kdsC 3-deoxy-D-manno-octulosonate 8-phosphate phosphatase KdsC in Pseudomonas putida [Q88P96]

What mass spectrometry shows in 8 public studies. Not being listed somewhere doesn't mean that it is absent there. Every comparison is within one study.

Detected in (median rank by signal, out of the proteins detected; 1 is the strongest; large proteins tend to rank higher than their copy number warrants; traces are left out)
* cultured cells | rank 900 of 2100 (8 studies, middle half 840 to 960)

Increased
* CRISPRi PP_0368+PP_0812+PP_0815+PP_2136 vs control strain — Pseudomonas putida KT2440 CRISPRi strains engineered for isoprenol production — 1.5x (n=3)

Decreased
* 50 uM PQQ vs DMSO, start-phase culture — Pseudomonas putida KT2440 cells — 2.1x (n=4)